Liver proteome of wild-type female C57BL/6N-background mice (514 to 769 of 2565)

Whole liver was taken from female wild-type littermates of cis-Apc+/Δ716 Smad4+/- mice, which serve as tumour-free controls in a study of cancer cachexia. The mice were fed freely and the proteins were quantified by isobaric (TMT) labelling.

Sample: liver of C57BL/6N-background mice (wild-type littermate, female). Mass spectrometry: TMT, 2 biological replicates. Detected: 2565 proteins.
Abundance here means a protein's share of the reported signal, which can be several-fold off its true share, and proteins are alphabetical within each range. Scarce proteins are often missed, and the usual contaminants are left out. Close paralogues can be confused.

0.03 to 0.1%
gene	protein id	protein name
Aadat	Q9WVM8	Kynurenine/alpha-aminoadipate aminotransferase, mitochondrial
Abcb11	Q9QY30	Bile salt export pump
Acadsb	Q9DBL1	Short/branched chain specific acyl-CoA dehydrogenase, mitochondrial
Acot1	O55137	Acyl-coenzyme A thioesterase 1
Acsm5	Q8BGA8	Acyl-coenzyme A synthetase ACSM5, mitochondrial
Acss2	Q9QXG4	Acetyl-coenzyme A synthetase, cytoplasmic
Actr2	P61161	Actin-related protein 2
Actr3	Q99JY9	Actin-related protein 3
Agmat	A2AS89	Guanidino acid hydrolase, mitochondrial
Alad	P10518	Delta-aminolevulinic acid dehydratase
Aldh5a1	Q8BWF0	Succinate-semialdehyde dehydrogenase, mitochondrial
Amacr	O09174	Alpha-methylacyl-CoA racemase
Anp32a	O35381	Acidic leucine-rich nuclear phosphoprotein 32 family member A
Anxa2	P07356	Annexin A2
Anxa4	P97429	Annexin A4
Ap2a2	P17427	AP-2 complex subunit alpha-2
Ap2m1	P84091	AP-2 complex subunit mu
Apoa4	P06728	Apolipoprotein A-IV
Arcn1	Q5XJY5	Coatomer subunit delta
Arf5	P84084	ADP-ribosylation factor 5
Arpc2	Q9CVB6	Actin-related protein 2/3 complex subunit 2
Asgr1	P34927	Asialoglycoprotein receptor 1
Aspdh	Q9DCQ2	Aspartate dehydrogenase domain-containing protein
Atl3	Q91YH5	Atlastin-3
Atp11c	Q9QZW0	Phospholipid-transporting ATPase 11C
Atp5me	Q06185	ATP synthase F(0) complex subunit e, mitochondrial
Baat	Q91X34	Bile acid-CoA:amino acid N-acyltransferase
Bckdhb	Q6P3A8	2-oxoisovalerate dehydrogenase subunit beta, mitochondrial
Blvrb	Q923D2	Flavin reductase (NADPH)
Ca2	P00920	Carbonic anhydrase 2
Calu	O35887	Calumenin
Cand1	Q6ZQ38	Cullin-associated NEDD8-dissociated protein 1
Cap1	P40124	Adenylyl cyclase-associated protein 1
Capza2	P47754	F-actin-capping protein subunit alpha-2
Cct2	P80314	T-complex protein 1 subunit beta
Cct5	P80316	T-complex protein 1 subunit epsilon
Cct6a	P80317	T-complex protein 1 subunit zeta
Cndp2	Q9D1A2	Cytosolic non-specific dipeptidase
Coasy	Q9DBL7	Bifunctional coenzyme A synthase
Copb1	Q9JIF7	Coatomer subunit beta
Cp	Q61147	Ceruloplasmin
Cpox	P36552	Oxygen-dependent coproporphyrinogen-III oxidase, mitochondrial
Cryz	P47199	Quinone oxidoreductase
Ctnnb1	Q02248	Catenin beta-1
Ctsh	P49935	Pro-cathepsin H
Ctsz	Q9WUU7	Cathepsin Z
Cyb5b	Q9CQX2	Cytochrome b5 type B
Cyc1	Q9D0M3	Cytochrome c1, heme protein, mitochondrial
Cyp2j5	O54749	Cytochrome P450 2J5
Ddb1	Q3U1J4	DNA damage-binding protein 1
Ddx39b	Q9Z1N5	Spliceosome RNA helicase Ddx39b
Decr2	Q9WV68	Peroxisomal 2,4-dienoyl-CoA reductase [(3E)-enoyl-CoA-producing]
Dhdh	Q9DBB8	Trans-1,2-dihydrobenzene-1,2-diol dehydrogenase
Dhrs1	Q99L04	Dehydrogenase/reductase SDR family member 1
Dhtkd1	A2ATU0	2-oxoadipate dehydrogenase complex component E1
Dlat	Q8BMF4	Dihydrolipoyllysine-residue acetyltransferase component of pyruvate dehydrogenase complex, mitochondrial
Dpp4	P28843	Dipeptidyl peptidase 4
Dync1h1	Q9JHU4	Cytoplasmic dynein 1 heavy chain 1
Ech1	O35459	Delta(3,5)-Delta(2,4)-dienoyl-CoA isomerase, mitochondrial
Ehd3	Q9QXY6	EH domain-containing protein 3
Eif2s3x	Q9Z0N1	Eukaryotic translation initiation factor 2 subunit 3, X-linked
Eif3c	Q8R1B4	Eukaryotic translation initiation factor 3 subunit C
Entpd5	Q9WUZ9	Ectonucleoside triphosphate diphosphohydrolase 5
Erp44	Q9D1Q6	Endoplasmic reticulum resident protein 44
Faah	O08914	Fatty-acid amide hydrolase 1
Fabp5	Q05816	Fatty acid-binding protein 5
Fdps	Q920E5	Farnesyl pyrophosphate synthase
Fech	P22315	Ferrochelatase, mitochondrial
Flnb	Q80X90	Filamin-B
Galm	Q8K157	Galactose mutarotase
Gc	P21614	Vitamin D-binding protein
Gckr	Q91X44	Glucokinase regulatory protein
Gls2	Q571F8	Glutaminase liver isoform, mitochondrial
Grpel1	Q99LP6	GrpE protein homolog 1, mitochondrial
Gss	P51855	Glutathione synthetase
Gsta4	P24472	Glutathione S-transferase A4
Gstt3	Q99L20	Glutathione S-transferase theta-3
H2ax	P27661	Histone H2AX
Hacd3	Q8K2C9	Very-long-chain (3R)-3-hydroxyacyl-CoA dehydratase 3
Hdgf	P51859	Hepatoma-derived growth factor
Hebp1	Q9R257	Heme-binding protein 1
Hint1	P70349	Adenosine 5'-monophosphoramidase HINT1
Hmgb1	P63158	High mobility group protein B1
Hmgcs1	Q8JZK9	Hydroxymethylglutaryl-CoA synthase, cytoplasmic
Hnrnpab	Q99020	Heterogeneous nuclear ribonucleoprotein A/B
Hnrnph2	P70333	Heterogeneous nuclear ribonucleoprotein H2
Hsd17b12	O70503	Very-long-chain 3-oxoacyl-CoA reductase
Hsd17b2	P51658	Estradiol 17-beta-dehydrogenase 2
Hsd17b6	Q9R092	17-beta-hydroxysteroid dehydrogenase type 6
Iah1	Q9DB29	Isoamyl acetate-hydrolyzing esterase 1 homolog
Isoc2a	P85094	Isochorismatase domain-containing protein 2A
Kyat1	Q8BTY1	Kynurenine--oxoglutarate transaminase 1
Kynu	Q9CXF0	Kynureninase
Lactb2	Q99KR3	Endoribonuclease LACTB2
Lasp1	Q61792	LIM and SH3 domain protein 1
Letm1	Q9Z2I0	Mitochondrial proton/calcium exchanger protein
Lman1	Q9D0F3	Protein ERGIC-53
Lta4h	P24527	Leukotriene A-4 hydrolase
Lypla1	P97823	Acyl-protein thioesterase 1
Macroh2a1	Q9QZQ8	Core histone macro-H2A.1
Maoa	Q64133	Amine oxidase [flavin-containing] A
Mccc1	Q99MR8	Methylcrotonoyl-CoA carboxylase subunit alpha, mitochondrial
Mccc2	Q3ULD5	Methylcrotonoyl-CoA carboxylase beta chain, mitochondrial
Mettl26	Q9DCS2	Methyltransferase-like 26
Mogs	Q80UM7	Mannosyl-oligosaccharide glucosidase
Msn	P26041	Moesin
Mtch2	Q791V5	Mitochondrial carrier homolog 2
Myl6	Q60605	Myosin light polypeptide 6
Myo1b	P46735	Unconventional myosin-Ib
Nadk2	Q8C5H8	NAD kinase 2, mitochondrial
Nampt	Q99KQ4	Nicotinamide phosphoribosyltransferase
Nars1	Q8BP47	Asparagine--tRNA ligase, cytoplasmic
Nat8f2	Q8CHQ9	N-acetyltransferase family 8 member 2
Ndufa5	Q9CPP6	NADH dehydrogenase [ubiquinone] 1 alpha subcomplex subunit 5
Ndufa9	Q9DC69	NADH dehydrogenase [ubiquinone] 1 alpha subcomplex subunit 9, mitochondrial
Ndufb10	Q9DCS9	NADH dehydrogenase [ubiquinone] 1 beta subcomplex subunit 10
Ndufs2	Q91WD5	NADH dehydrogenase [ubiquinone] iron-sulfur protein 2, mitochondrial
Ndufs3	Q9DCT2	NADH dehydrogenase [ubiquinone] iron-sulfur protein 3, mitochondrial
Ndufs6	P52503	NADH dehydrogenase [ubiquinone] iron-sulfur protein 6, mitochondrial
Nherf1	P70441	Na(+)/H(+) exchange regulatory cofactor NHE-RF1
Nit1	Q8VDK1	Deaminated glutathione amidase
Npm1	Q61937	Nucleophosmin
Nqo2	Q9JI75	Ribosyldihydronicotinamide dehydrogenase [quinone]
Nudt7	Q99P30	Peroxisomal coenzyme A diphosphatase NUDT7
Oplah	Q8K010	5-oxoprolinase
Pdcd6ip	Q9WU78	Programmed cell death 6-interacting protein
Pdzk1	Q9JIL4	Na(+)/H(+) exchange regulatory cofactor NHE-RF3
Pnp	P23492	Purine nucleoside phosphorylase
Prkcsh	O08795	Glucosidase 2 subunit beta
Prodh2	Q8VCZ9	Hydroxyproline dehydrogenase
Psap	Q61207	Prosaposin
Psma1	Q9R1P4	Proteasome subunit alpha type-1
Psma3	O70435	Proteasome subunit alpha type-3
Psma4	Q9R1P0	Proteasome subunit alpha type-4
Psma5	Q9Z2U1	Proteasome subunit alpha type-5
Psma6	Q9QUM9	Proteasome subunit alpha type-6
Psmc2	P46471	26S proteasome regulatory subunit 7
Psmc4	P54775	26S proteasome regulatory subunit 6B
Psmd1	Q3TXS7	26S proteasome non-ATPase regulatory subunit 1
Psmd3	P14685	26S proteasome non-ATPase regulatory subunit 3
Pter	Q60866	N-acetyltaurine hydrolase
Ptms	Q9D0J8	Parathymosin
Pura	P42669	Transcriptional activator protein Pur-alpha
Qprt	Q91X91	Nicotinate-nucleotide pyrophosphorylase [carboxylating]
Rab1a	P62821	Ras-related protein Rab-1A
Rab7a	P51150	Ras-related protein Rab-7a
Rhoa	Q9QUI0	Transforming protein RhoA
Rnh1	Q91VI7	Ribonuclease inhibitor
Rpl11	Q9CXW4	Large ribosomal subunit protein uL5
Rpl12	P35979	Large ribosomal subunit protein uL11
Rpl15	Q9CZM2	Large ribosomal subunit protein eL15
Rpl19	P84099	Large ribosomal subunit protein eL19
Rpl21	O09167	Large ribosomal subunit protein eL21
Rpl26	P61255	Large ribosomal subunit protein uL24
Rpl27	P61358	Large ribosomal subunit protein eL27
Rpl27a	P14115	Large ribosomal subunit protein uL15
Rpl30	P62889	Large ribosomal subunit protein eL30
Rpl31	P62900	Large ribosomal subunit protein eL31
Rpl32	P62911	Large ribosomal subunit protein eL32
Rpl34	Q9D1R9	Large ribosomal subunit protein eL34
Rpl36a	P83882	Large ribosomal subunit protein eL42
Rplp1	P47955	Large ribosomal subunit protein P1
Rps14	P62264	Small ribosomal subunit protein uS11
Rps23	P62267	Small ribosomal subunit protein uS12
Rps24	P62849	Small ribosomal subunit protein eS24
Rps7	P62082	Small ribosomal subunit protein eS7
Scpep1	Q920A5	Retinoid-inducible serine carboxypeptidase
Sec61a1	P61620	Protein transport protein Sec61 subunit alpha isoform 1
Serbp1	Q9CY58	SERPINE1 mRNA-binding protein 1
Serpinc1	P32261	Antithrombin-III
Slc25a11	Q9CR62	Mitochondrial 2-oxoglutarate/malate carrier protein
Slc25a22	Q9D6M3	Mitochondrial glutamate carrier 1
Slco1b2	Q9JJL3	Solute carrier organic anion transporter family member 1B2
Sptbn1	Q62261	Spectrin beta chain, non-erythrocytic 1
Sqor	Q9R112	Sulfide:quinone oxidoreductase, mitochondrial
Syncrip	Q7TMK9	Heterogeneous nuclear ribonucleoprotein Q
Tcp1	P11983	T-complex protein 1 subunit alpha
Tmem205	Q91XE8	Transmembrane protein 205
Tomm70	Q9CZW5	Mitochondrial import receptor subunit TOM70
Tpmt	O55060	Thiopurine S-methyltransferase
Ttc36	Q8VBW8	Tetratricopeptide repeat protein 36
Tuba4a	P68368	Tubulin alpha-4A chain
Txndc5	Q91W90	Thioredoxin domain-containing protein 5
Uggt1	Q6P5E4	UDP-glucose:glycoprotein glucosyltransferase 1
Uqcrfs1	Q9CR68	Cytochrome b-c1 complex subunit Rieske, mitochondrial
Uqcrq	Q9CQ69	Cytochrome b-c1 complex subunit 8
Vapa	Q9WV55	Vesicle-associated membrane protein-associated protein A
Vps35	Q9EQH3	Vacuolar protein sorting-associated protein 35
Vwa8	Q8CC88	von Willebrand factor A domain-containing protein 8
Wdr1	O88342	WD repeat-containing protein 1
Xylb	Q3TNA1	Xylulose kinase

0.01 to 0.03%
gene name	accession	name
Acaa1a	Q921H8	3-ketoacyl-CoA thiolase A, peroxisomal
Acad8	Q9D7B6	Isobutyryl-CoA dehydrogenase, mitochondrial
Acad9	Q8JZN5	Complex I assembly factor ACAD9, mitochondrial
Actn1	Q7TPR4	Alpha-actinin-1
Ahcyl1	Q80SW1	S-adenosylhomocysteine hydrolase-like protein 1
Apob	E9Q414	Apolipoprotein B-100
Arf1	P84078	ADP-ribosylation factor 1
Atad3a	Q925I1	ATPase family AAA domain-containing protein 3A
Atp1b1	P14094	Sodium/potassium-transporting ATPase subunit beta-1
Atp5f1e	P56382	ATP synthase F(1) complex subunit epsilon, mitochondrial
Atp5mf	P56135	ATP synthase F(0) complex subunit f, mitochondrial
Bpnt1	Q9Z0S1	3'(2'),5'-bisphosphate nucleotidase 1
Ces2c	Q91WG0	Acylcarnitine hydrolase
Ces3b	Q8VCU1	Carboxylesterase 3B
Clybl	Q8R4N0	Citramalyl-CoA lyase, mitochondrial
Copg1	Q9QZE5	Coatomer subunit gamma-1
Coq9	Q8K1Z0	Ubiquinone biosynthesis protein COQ9, mitochondrial
Cyp17a1	P27786	Steroid 17-alpha-hydroxylase/17,20 lyase
Ddah1	Q9CWS0	N(G),N(G)-dimethylarginine dimethylaminohydrolase 1
Dnaja2	Q9QYJ0	DnaJ homolog subfamily A member 2
Dnajc3	Q91YW3	DnaJ homolog subfamily C member 3
Egfr	Q01279	Epidermal growth factor receptor
Eif3b	Q8JZQ9	Eukaryotic translation initiation factor 3 subunit B
Erap1	Q9EQH2	Endoplasmic reticulum aminopeptidase 1
Ethe1	Q9DCM0	Persulfide dioxygenase ETHE1, mitochondrial
Fabp2	P55050	Fatty acid-binding protein, intestinal
Gclm	O09172	Glutamate--cysteine ligase regulatory subunit
Gstm3	P19639	Glutathione S-transferase Mu 3
Gstm6	O35660	Glutathione S-transferase Mu 6
Hdhd3	Q9CYW4	Haloacid dehalogenase-like hydrolase domain-containing protein 3
Hint2	Q9D0S9	Adenosine 5'-monophosphoramidase HINT2
Hnrnpc	Q9Z204	Heterogeneous nuclear ribonucleoproteins C1/C2
Hnrnpl	Q8R081	Heterogeneous nuclear ribonucleoprotein L
Hsd17b11	Q9EQ06	Estradiol 17-beta-dehydrogenase 11
Man2a1	P27046	Alpha-mannosidase 2
Manf	Q9CXI5	Mesencephalic astrocyte-derived neurotrophic factor
Mpst	Q99J99	3-mercaptopyruvate sulfurtransferase
Mup2	P11589	Major urinary protein 2
Myl12b	Q3THE2	Myosin regulatory light chain 12B
Ndufa12	Q7TMF3	NADH dehydrogenase [ubiquinone] 1 alpha subcomplex subunit 12
Ndufa2	Q9CQ75	NADH dehydrogenase [ubiquinone] 1 alpha subcomplex subunit 2
Ndufc2	Q9CQ54	NADH dehydrogenase [ubiquinone] 1 subunit C2
Ndufs4	Q9CXZ1	NADH dehydrogenase [ubiquinone] iron-sulfur protein 4, mitochondrial
Nipsnap3b	Q9CQE1	Protein NipSnap homolog 3B
Pbld2	Q9CXN7	Phenazine biosynthesis-like domain-containing protein 2
Psma2	P49722	Proteasome subunit alpha type-2
Psmb2	Q9R1P3	Proteasome subunit beta type-2
Psmb5	O55234	Proteasome subunit beta type-5
Psmc6	P62334	26S proteasome regulatory subunit 10B
Psmd11	Q8BG32	26S proteasome non-ATPase regulatory subunit 11
Ptgr3	Q8BGC4	Prostaglandin reductase-3
Rab18	P35293	Ras-related protein Rab-18
Rac1	P63001	Ras-related C3 botulinum toxin substrate 1
Rap1a	P62835	Ras-related protein Rap-1A
Reep6	Q9JM62	Receptor expression-enhancing protein 6
Scly	Q9JLI6	Selenocysteine lyase
Sephs2	P97364	Selenide, water dikinase 2
Slc25a12	Q8BH59	Electrogenic aspartate/glutamate antiporter SLC25A12, mitochondrial
Ssr4	Q62186	Translocon-associated protein subunit delta
St13	Q99L47	Hsc70-interacting protein
Tagln2	Q9WVA4	Transgelin-2
Ube2n	P61089	Ubiquitin-conjugating enzyme E2 N
Upb1	Q8VC97	Beta-ureidopropionase
Uqcr10	Q8R1I1	Cytochrome b-c1 complex subunit 9
Ywhab	Q9CQV8	14-3-3 protein beta/alpha